## LOC100273624 (Tropinone reductase-like protein), Zea mays

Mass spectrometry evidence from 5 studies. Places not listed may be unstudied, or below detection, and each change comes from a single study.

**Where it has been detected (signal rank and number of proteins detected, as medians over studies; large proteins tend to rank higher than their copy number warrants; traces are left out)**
• leaf — no. 580 of 1500 (3 studies, 560 to 730)
• root — no. 510 of 1000 (4 studies, 330 to 740)

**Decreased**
• leaves of drought-sensitive popcorn inbred line L61 (Zea mays var. everta) | water stress vs well-watered | 2.4-fold (n=3)
• leaves of drought-tolerant popcorn inbred line L71 (Zea mays var. everta) | water stress vs well-watered | 1.5-fold (n=3)
• leaves of popcorn maize seedlings of the osmotic-sensitive inbred line 1877-3 | PEG osmotic stress vs control in sensitive line | 2-fold (n=3)